Title: RETSAT, Uncharacterized protein, Gallus gallus

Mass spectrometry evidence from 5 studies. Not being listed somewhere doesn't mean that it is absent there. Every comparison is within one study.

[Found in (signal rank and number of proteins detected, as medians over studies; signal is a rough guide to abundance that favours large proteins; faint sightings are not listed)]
- liver — rank 1600 of 5300 (1 study)
- bursa of Fabricius (Gallus gallus with Reticuloendotheliosis virus) — rank 3400 of 5600 (1 study)
- midbrain — rank 3800 of 5800 (1 study)

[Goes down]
- day 15 vs day 1 of chondrogenic culture [chondrogenic micromass cultures from chicken embryonic limb bud chondroprogenitor cells]: 1.6-fold (n=3)

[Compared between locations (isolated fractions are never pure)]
- migrasomes (collagen) vs cell body [Gallus gallus embryo cells]: 2.7-fold higher (n=3)